Whole-cell proteome of Dictyostelium discoideum AX2 and derived strains expressing human tau and alpha-synuclein [1-341 of 1365]

The social amoeba Dictyostelium discoideum was grown axenically as the parental strain AX2 and as transformed strains expressing full-length human tau, human alpha-synuclein, or both. Tau normally binds and stabilises microtubules, and alpha-synuclein is the main component of the Lewy bodies seen in Parkinson's disease; both form aggregates in neurodegenerative disease. Whole cells were digested with trypsin and analysed by shotgun mass spectrometry, and this page pools all strains.

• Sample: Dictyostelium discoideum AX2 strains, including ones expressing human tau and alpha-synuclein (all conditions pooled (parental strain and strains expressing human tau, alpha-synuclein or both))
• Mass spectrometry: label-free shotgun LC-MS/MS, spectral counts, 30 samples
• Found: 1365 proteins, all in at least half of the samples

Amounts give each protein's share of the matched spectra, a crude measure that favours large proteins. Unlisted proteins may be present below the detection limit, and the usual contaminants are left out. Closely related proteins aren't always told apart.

abpA (Alpha-actinin A): 1%; mhcA (Myosin-2 heavy chain): 0.87%; eef1a1/eef1a2 (Elongation factor 1-alpha): 0.83%; act1 (Major actin): 0.8%, seen in 29 of 30; efbA (Elongation factor 2): 0.73%; hspB (Heat shock cognate 70 kDa protein 1): 0.69%; mvpB (Major vault protein beta): 0.65%; mvpA (Major vault protein alpha): 0.64%; cadA (Calcium-dependent cell adhesion molecule 1): 0.61%; pyr1-3 (Multifunctional protein pyr1-3): 0.58%; atp5f1b (ATP synthase F(1) complex catalytic subunit beta, mitochondrial): 0.58%; cs (Citrate synthase, mitochondrial): 0.58%; hspD (Heat shock cognate 90 kDa protein): 0.57%; glnA3 (Type-3 glutamine synthetase): 0.57%; abpC (Gelation factor): 0.57%; argE (Acetylornithine deacetylase): 0.52%; porA (Mitochondrial outer membrane protein porin): 0.52%; glud2 (Glutamate dehydrogenase 2): 0.51%; cdcD (Cell division cycle protein 48): 0.48%; efa1G (Glutathione S-transferase domain-containing protein): 0.48%; DDB_G0276821 (Putative aldehyde dehydrogenase family 7 member A1 homolog): 0.45%; chcA (Clathrin heavy chain): 0.45%; vatA (V-type proton ATPase catalytic subunit A): 0.45%; purL (Phosphoribosylformylglycinamidine synthase): 0.43%; pckA (Phosphoenolpyruvate carboxykinase (ATP)): 0.43%; cysA (Cystathionine gamma-lyase): 0.43%.
mhsp70 (Heat shock 70 kDa protein, mitochondrial): 0.41%; gnd (6-phosphogluconate dehydrogenase, decarboxylating): 0.41%; DDB_G0283293 (Delta-1-pyrroline-5-carboxylate dehydrogenase, mitochondrial): 0.38%; psaB (Aminopeptidase): 0.38%; purH (Bifunctional purine biosynthesis protein purH): 0.38%; DDB0219884 (Uncharacterized protein): 0.37%; uba1 (Ubiquitin-like modifier-activating enzyme 1): 0.37%; vatB (V-type proton ATPase subunit B): 0.37%; ancA (Mitochondrial substrate carrier family protein ancA): 0.36%; g6pd-1 (Glucose-6-phosphate 1-dehydrogenase): 0.35%; corA (Coronin-A): 0.35%; efa1B (Elongation factor 1-beta): 0.35%; fttB (14-3-3-like protein): 0.34%; gluD (Glutamate dehydrogenase, mitochondrial): 0.34%; idhC (Isocitrate dehydrogenase [NADP] cytoplasmic): 0.32%; enoA (Enolase A): 0.32%; gpbB (Small ribosomal subunit protein RACK1): 0.32%; mppA2 (Mitochondrial-processing peptidase subunit alpha-2): 0.31%; rgaA (Ras GTPase-activating-like protein rgaA): 0.31%, seen in 27 of 30; ifdA (IfdA): 0.31%; mdhB (Probable malate dehydrogenase 2, mitochondrial): 0.3%; pdi1 (Protein disulfide-isomerase 1): 0.3%; dscE (Discoidin-2): 0.3%; mppB (Mitochondrial-processing peptidase subunit beta): 0.3%; tkt-1 (Transketolase): 0.3%; sevA (Severin): 0.29%.
hspE-1 (Heat shock cognate 70 kDa protein 2): 0.29%; cap (Adenylyl cyclase-associated protein): 0.29%; sahA (Adenosylhomocysteinase): 0.29%; accA (Acetyl-CoA carboxylase): 0.29%; DDB0189182 (Alpha/beta hydrolase fold-3 domain-containing protein): 0.29%, seen in 29 of 30; rpl9 (Large ribosomal subunit protein uL6): 0.29%; hpd (4-hydroxyphenylpyruvate dioxygenase): 0.29%; gpdA (Glyceraldehyde-3-phosphate dehydrogenase): 0.28%; asnS1 (Asparagine--tRNA ligase, cytoplasmic): 0.28%; impdh (Inosine-5'-monophosphate dehydrogenase): 0.27%; aco1 (Probable cytoplasmic aconitate hydratase): 0.27%; dpp3-1 (Dipeptidyl peptidase 3): 0.27%; cmfB (Conditioned medium factor receptor 1): 0.26%; dscC-1 (Discoidin-1 subunit B/C): 0.26%; pgkA (Phosphoglycerate kinase): 0.26%; aco2 (Probable aconitate hydratase, mitochondrial): 0.26%; shmt1 (Serine hydroxymethyltransferase 1): 0.25%; arpC (Actin-related protein 3): 0.25%; DDB0167100 (NAD-dependent epimerase/dehydratase family protein): 0.25%; atp1 (ATP synthase subunit alpha, mitochondrial): 0.25%; serS (Serine--tRNA ligase, cytoplasmic): 0.25%; rps3 (Small ribosomal subunit protein uS3): 0.25%; aatA (Aspartate aminotransferase, mitochondrial): 0.25%; hspH (Heat shock protein 88): 0.24%; alrA (Aldose reductase A): 0.23%; act10 (Actin-10): 0.23%, seen in 16 of 30.
rps4 (Small ribosomal subunit protein eS4): 0.23%; fimA (Fimbrin): 0.23%; bip2 (Luminal-binding protein 2): 0.23%; DDB0189731 (Rab GDP dissociation inhibitor): 0.23%; lkhA (Leucine aminopeptidase): 0.23%; DDB0166993 (Propionyl-CoA carboxylase beta chain, mitochondrial): 0.23%; acly (Probable ATP-citrate synthase): 0.23%; pabpc1A (Polyadenylate-binding protein 1-A): 0.23%; fcsA (Fatty acyl-CoA synthetase A): 0.23%; vatM (Vacuolar proton translocating ATPase 100 kDa subunit): 0.23%; metK (S-adenosylmethionine synthase): 0.23%; DDB0205849 (AMP-dependent synthetase and ligase domain-containing protein): 0.22%; mcfN (Mitochondrial substrate carrier family protein N): 0.22%; gabT (4-aminobutyrate aminotransferase): 0.22%; rps2 (Small ribosomal subunit protein uS5): 0.22%; DDB0205702 (Peptidase M20 dimerisation domain-containing protein): 0.22%; hspA (60 kDa heat shock protein, mitochondrial): 0.22%; idhM (Isocitrate dehydrogenase [NADP], mitochondrial): 0.22%; catA (Catalase-A): 0.22%; cand1 (Cullin-associated NEDD8-dissociated protein 1): 0.22%; abpF (Actin-binding protein F): 0.22%; proB (Profilin-2): 0.21%; glpV (Glycogen phosphorylase 1): 0.21%; mmsdh (Probable methylmalonate-semialdehyde/malonate-semialdehyde dehydrogenase [acylating], mitochondrial): 0.21%; tubB (Tubulin beta chain): 0.21%; leuS (Leucine--tRNA ligase, cytoplasmic): 0.21%.
cysB (Cystathionine beta-synthase): 0.21%; DDB_G0277615 (Coactosin): 0.21%; arfA (ADP-ribosylation factor 1): 0.21%; pccA (Propionyl-CoA carboxylase): 0.21%; prlA (Proliferation-associated protein A): 0.21%; cofA/cofB (Cofilin-1A): 0.21%; ndkC-1 (Nucleoside diphosphate kinase, cytosolic): 0.21%; serA (D-3-phosphoglycerate dehydrogenase): 0.2%; rpsA (Small ribosomal subunit protein uS2): 0.2%; DD7-1 (Galactose-binding domain-containing protein): 0.2%; atp5f1c (ATP synthase F(1) complex subunit gamma, mitochondrial): 0.2%; uox (Uricase): 0.2%; sdh (Probable saccharopine dehydrogenase [NADP(+), L-glutamate-forming]): 0.2%; pepd (Xaa-Pro dipeptidase): 0.2%; psmD2 (26S proteasome non-ATPase regulatory subunit 2): 0.2%; pdhC (Dihydrolipoyllysine-residue acetyltransferase component of pyruvate dehydrogenase complex, mitochondrial): 0.2%; smt1 (Probable cycloartenol-C-24-methyltransferase 1): 0.2%; tubA (Tubulin alpha chain): 0.2%; purD (Bifunctional purine biosynthetic protein purD): 0.2%; purA (Adenylosuccinate synthetase): 0.2%; ctsD (Cathepsin D): 0.2%; pyr56 (Uridine 5'-monophosphate synthase): 0.19%; ndkM (Nucleoside diphosphate kinase, mitochondrial): 0.19%; rps15a (Small ribosomal subunit protein uS8): 0.19%; aip1 (Actin-interacting protein 1): 0.19%; fba (Fructose-bisphosphate aldolase): 0.19%.
pyk (Pyruvate kinase): 0.19%; ppa1 (Inorganic pyrophosphatase): 0.19%; prsA (Ribose-phosphate pyrophosphokinase A): 0.19%; aspS1 (Aspartate--tRNA ligase, cytoplasmic 1): 0.19%; DDB_G0291301 (Putative bifunctional amine oxidase DDB_G0291301): 0.19%; arcB (Actin-related protein 2/3 complex subunit 2): 0.19%; crtA (Calreticulin): 0.19%; sdhA (Succinate dehydrogenase [ubiquinone] flavoprotein subunit, mitochondrial): 0.19%; tufm (Elongation factor Tu, mitochondrial): 0.19%; DDB_G0292362 (Thimet-like oligopeptidase): 0.19%; DDB_G0268948 (Putative methyltransferase DDB_G0268948): 0.19%; DDB_G0291650 (Probable importin-5 homolog): 0.19%; ogdh (2-oxoglutarate dehydrogenase, mitochondrial): 0.18%; pdhB (Pyruvate dehydrogenase E1 component subunit beta, mitochondrial): 0.18%; oatA (Probable ornithine aminotransferase): 0.18%; pkiA (Protein pkiA): 0.18%; abpB (Calcium-regulated actin-bundling protein): 0.18%; DDB0168140 (Uncharacterized protein): 0.18%; gsr (Glutathione reductase): 0.18%; DDB0205969 (RING finger protein 17): 0.18%; rplp0 (Large ribosomal subunit protein uL10): 0.18%; eif5a (Eukaryotic translation initiation factor 5A): 0.18%; talB (Talin-B): 0.17%; proA (Profilin-1): 0.17%; DDB0218638 (Aminoadipic semialdehyde synthase): 0.17%; smlA (Small aggregate formation protein): 0.17%.
rpl10a (Large ribosomal subunit protein uL1): 0.17%; DDB0189501 (Methyltransferase type 11 domain-containing protein): 0.17%; rps3a (Small ribosomal subunit protein eS1): 0.17%; rpl4 (Large ribosomal subunit protein uL4): 0.17%; grp94 (Endoplasmin homolog): 0.17%; rpl3 (Large ribosomal subunit protein uL3): 0.17%; rpl6 (Large ribosomal subunit protein eL6): 0.17%; guaA (GMP synthase [glutamine-hydrolyzing]): 0.17%; rpl14 (Large ribosomal subunit protein eL14): 0.17%; tal (Probable transaldolase): 0.17%; sqor (Sulfide:quinone oxidoreductase, mitochondrial): 0.17%; DDB0218719 (Thioredoxin domain-containing protein): 0.17%; ppiA (Peptidyl-prolyl cis-trans isomerase A): 0.17%; mdhC (Probable malate dehydrogenase 3): 0.16%; dscA-1 (Discoidin-1 subunit A): 0.16%; rpl11 (Large ribosomal subunit protein uL5): 0.16%; ubqB (Ubiquitin-ribosomal protein eL40 fusion protein): 0.16%, seen in 28 of 30; gluS (Probable glutamate--tRNA ligase, cytoplasmic): 0.16%; nxnA (Annexin A7): 0.16%; omt6 (Probable caffeoyl-CoA O-methyltransferase 2): 0.16%; alaS (Alanine--tRNA ligase, cytoplasmic): 0.16%; lysS (Lysine--tRNA ligase): 0.16%; pyd1 (Dihydropyrimidine dehydrogenase [NADP(+)]): 0.16%; gsta2-1 (Putative glutathione S-transferase alpha-2): 0.16%; coaA (Coactosin): 0.16%; cyc1 (Cytochrome c1, heme protein, mitochondrial): 0.16%.
DDB0231475 (Aldehyde dehydrogenase): 0.16%; lmcB (Vegetative-specific protein V4): 0.15%; psmD3 (26S proteasome non-ATPase regulatory subunit 3): 0.15%; ranA (GTP-binding nuclear protein Ran): 0.15%; psmD11 (26S proteasome non-ATPase regulatory subunit 11): 0.15%; fumH (Fumarate hydratase, mitochondrial): 0.15%; DDB0205386 (ATP citrate synthase): 0.15%; rps7 (Small ribosomal subunit protein eS7): 0.15%; lpd (Dihydrolipoyl dehydrogenase, mitochondrial): 0.15%; prdx4 (Peroxiredoxin-4): 0.15%; eif3m (Eukaryotic translation initiation factor 3 subunit M): 0.15%; proS (Prolyl-tRNA synthetase): 0.15%; glyS (Glycyl-tRNA synthetase): 0.15%; culE (Cullin-5): 0.14%; acpB (F-actin-capping protein subunit alpha): 0.14%; rpl5 (Large ribosomal subunit protein uL18): 0.14%; rpl7 (Large ribosomal subunit protein uL30): 0.14%; rab7A (Ras-related protein Rab-7a): 0.14%; rab14 (Ras-related protein Rab-14): 0.14%; hydA (Aldehyde dehydrogenase): 0.14%; rps5 (Small ribosomal subunit protein uS7): 0.14%; rps9 (Small ribosomal subunit protein uS4): 0.14%; grfA (DH domain-containing protein): 0.14%; vatC (V-type proton ATPase subunit C): 0.14%; odc (Probable ornithine decarboxylase): 0.14%; ldhA (Putative D-lactate dehydrogenase): 0.14%.
trxC (Thioredoxin-3): 0.14%; rplp2 (Large ribosomal subunit protein P2): 0.13%; glgB (1,4-alpha-glucan-branching enzyme): 0.13%; psaA (Aminopeptidase): 0.13%; swp1 (Dolichyl-diphosphooligosaccharide--protein glycosyltransferase subunit swp1): 0.13%; rpl18a (Large ribosomal subunit protein eL20): 0.13%; pyd3 (Beta-ureidopropionase): 0.13%; arcA (Actin-related protein 2/3 complex subunit 1): 0.13%; pck2 (Phosphoenolpyruvate carboxykinase [GTP], mitochondrial): 0.13%; DDB0231494 (RNA-binding region RNP-1 domain-containing protein): 0.13%; lap (Cytosol aminopeptidase): 0.13%; aif (Apoptosis-inducing factor 1, mitochondrial): 0.13%; DDB0189346 (Uncharacterized protein): 0.13%; pdx1 (Probable pyridoxal 5'-phosphate synthase subunit pdx1): 0.13%; rpl8 (Large ribosomal subunit protein uL2): 0.13%; purB (Adenylosuccinate lyase): 0.13%; DDB_G0276927 (SRPBCC family protein): 0.13%; DDB0231480 (Aldehyde dehydrogenase): 0.13%; ctxB (Cortexillin-2): 0.12%; DDB0185931 (4-alpha-glucanotransferase): 0.12%; calA (Calmodulin): 0.12%; fah (Fumarylacetoacetase): 0.12%; dhcA (Dynein heavy chain, cytoplasmic): 0.12%; purC/E (Bifunctional purine synthesis protein purC/E): 0.12%; DDB0201696 (EGF-like domain-containing protein): 0.12%; DDB0168417 (PH domain-containing protein): 0.12%.
carmil (Protein CARMIL): 0.12%; rpl7a (Large ribosomal subunit protein eL8): 0.12%; pdi2 (Protein disulfide-isomerase 2): 0.12%; DDB0190011 (Obg-like ATPase 1): 0.12%; DDB0219564 (Uncharacterized protein): 0.12%; ctps (CTP synthase): 0.12%; idhB (Isocitrate dehydrogenase [NAD] regulatory subunit B, mitochondrial): 0.12%; rasG (Ras-like protein rasG): 0.12%; mlcR (Myosin regulatory light chain): 0.12%; rps8 (Small ribosomal subunit protein eS8): 0.12%; psmD13 (26S proteasome non-ATPase regulatory subunit 13): 0.12%; gp130 (Lipid-anchored plasma membrane glycoprotein 130): 0.12%; DDB0188978 (ADF-H domain-containing protein): 0.12%; ranbp1 (Ran-specific GTPase-activating protein homolog): 0.12%; pcna (Proliferating cell nuclear antigen): 0.12%; gpbA (Guanine nucleotide-binding protein subunit beta): 0.12%; rps10 (Small ribosomal subunit protein eS10): 0.12%; thrS1 (Probable threonine--tRNA ligase 1, cytoplasmic): 0.11%; adk (Adenosine kinase): 0.11%; rpl22 (Large ribosomal subunit protein eL22A): 0.11%, seen in 28 of 30; scsC (Succinate--CoA ligase [ADP-forming] subunit beta, mitochondrial): 0.11%; DDB0190682 (RNA helicase): 0.11%; metS (Probable methionine--tRNA ligase, cytoplasmic): 0.11%; arpB (Actin-related protein 2): 0.11%; rpl10 (Large ribosomal subunit protein uL16): 0.11%; argS1 (Probable arginine--tRNA ligase, cytoplasmic): 0.11%.
pppA (Protein phosphatase 2A scaffold subunit): 0.11%; DDB0169073 (ATP synthase subunit d, mitochondrial): 0.11%; DDB0218582 (RNA-binding region RNP-1 domain-containing protein): 0.11%; DDB0167887 (acetyl-CoA C-acyltransferase): 0.11%; trrA (Thioredoxin reductase): 0.11%; uppA (UTP--glucose-1-phosphate uridylyltransferase 1): 0.11%; qdpr (Dihydropteridine reductase): 0.11%; rps12 (Small ribosomal subunit protein eS12): 0.11%; rps18 (Small ribosomal subunit protein uS13): 0.11%; DDB0187726 (60S acidic ribosomal protein P1 beta): 0.11%; DDB0189736 (Uncharacterized protein): 0.11%; hemE (Uroporphyrinogen decarboxylase): 0.11%; cnxA (Calnexin): 0.11%; trxE (Putative thioredoxin-5): 0.11%; gpt (Probable alanine aminotransferase, mitochondrial): 0.1%; DDB0186848 (Glucosamine-6-phosphate isomerase): 0.1%; DDB_G0271544 (Probable acetyl-CoA acetyltransferase): 0.1%; DDB_G0271884 (Probable quinone oxidoreductase): 0.1%; nap1 (Probable nucleosome assembly protein): 0.1%; cfaD (Counting factor associated protein D): 0.1%; vatH (V-type proton ATPase subunit H): 0.1%; aatB (Aspartate aminotransferase, cytoplasmic): 0.1%; rps6 (Small ribosomal subunit protein eS6): 0.1%; mlcE (Myosin, essential light chain): 0.1%; tpiA (Triosephosphate isomerase): 0.1%; dnpep (Aspartyl aminopeptidase): 0.1%.
psmD12 (26S proteasome non-ATPase regulatory subunit 12): 0.1%; manA (Lysosomal alpha-mannosidase): 0.1%; agxt (Serine--pyruvate aminotransferase): 0.1%; DDB0188715 (Sortilin): 0.1%; comA (Comitin): 0.1%; arcD (Actin-related protein 2/3 complex subunit 4): 0.1%; capA-1 (cAMP-binding protein 1): 0.1%; rapA (Ras-related protein rapA): 0.099%; DDB0231477 (CHK kinase-like domain-containing protein): 0.099%, seen in 29 of 30; DDB0167945 (Zinc-containing alcohol dehydrogenase): 0.099%; pdhA (Pyruvate dehydrogenase E1 component subunit alpha, mitochondrial): 0.099%; rpl18 (Large ribosomal subunit protein eL18): 0.099%; ctxA (Cortexillin-1): 0.098%; ftcd (Formimidoyltransferase-cyclodeaminase): 0.098%; ost1 (Dolichyl-diphosphooligosaccharide--protein glycosyltransferase subunit 1): 0.097%; rps16 (Small ribosomal subunit protein uS9): 0.096%; sgt (Small glutamine-rich tetratricopeptide repeat-containing protein): 0.095%; odhB (Dihydrolipoyllysine-residue succinyltransferase component of 2-oxoglutarate dehydrogenase complex, mitochondrial): 0.095%; vatE (V-type proton ATPase subunit E): 0.095%; atp5po (ATP synthase peripheral stalk subunit OSCP, mitochondrial): 0.094%; DDB0184035 (NmrA-like domain-containing protein): 0.094%; vatD-1 (V-type proton ATPase subunit d): 0.094%; glnS (Probable glutamine--tRNA ligase): 0.094%; DDB0169465 (Group IV decarboxylase): 0.094%; sglA (Sphingosine-1-phosphate lyase): 0.094%; rpl15-1 (Large ribosomal subunit protein eL15): 0.093%.
argC (Bifunctional protein argC, mitochondrial): 0.093%; psmD6 (26S proteasome non-ATPase regulatory subunit 6): 0.093%; scsB (Succinate--CoA ligase [GDP-forming] subunit beta, mitochondrial): 0.093%; ppp6c (Serine/threonine-protein phosphatase 6 catalytic subunit): 0.093%; sod2 (Superoxide dismutase [Mn], mitochondrial): 0.092%; DDB0215923 (E3 ubiquitin-protein ligase): 0.092%; acbA (Acyl-CoA-binding protein): 0.092%; amyA (Putative alpha-amylase): 0.091%; fhbB (Flavohemoprotein B): 0.091%, seen in 29 of 30; idhA (Isocitrate dehydrogenase [NAD] regulatory subunit A, mitochondrial): 0.091%; cxeA (Cytochrome c oxidase subunit 5): 0.091%; gpaA (Guanine nucleotide-binding protein alpha-1 subunit): 0.091%; DDB0206556 (Amidinotransferase): 0.09%; osbH (Oxysterol-binding protein 8): 0.09%; DDB_G0268600 (Uncharacterized protein): 0.09%; DDB_G0288137 (Putative uncharacterized protein DDB_G0288137): 0.089%; psmB3 (Proteasome subunit beta type-3): 0.089%; shkC (Dual specificity protein kinase shkC): 0.088%; DDB0189117 (phosphoenolpyruvate carboxykinase (ATP)): 0.088%; DDB0188190 (Uncharacterized protein): 0.088%; psmA5 (Proteasome subunit alpha type-5): 0.088%; psmA7 (Proteasome subunit alpha type-7): 0.088%; vps35 (Vacuolar protein sorting-associated protein 35): 0.087%; rpl21 (Large ribosomal subunit protein eL21): 0.087%; psmD1 (26S proteasome non-ATPase regulatory subunit 1): 0.087%; DDB0219578 (Short-chain dehydrogenase/reductase family protein): 0.087%.
gsta3 (Putative glutathione S-transferase alpha-3): 0.087%; DDB0189279 (RNA-binding region RNP-1 domain-containing protein): 0.087%; cplA (Putative calpain-like cysteine protease A): 0.086%.

The top of the list is dominated by the actin cytoskeleton (alpha-actinin A, myosin-2 heavy chain, major actin, gelation factor, coronin-A), translation elongation factors, chaperones of the Hsp70 and Hsp90 families, and mitochondrial enzymes such as citrate synthase and ATP synthase beta. The values are each protein's share of the total spectral counts, not absolute amounts. Spectral counts favour large proteins, so very large polypeptides such as myosin-2, the polyketide synthase pks16 and the major vault proteins rank higher than their molar abundance alone would place them.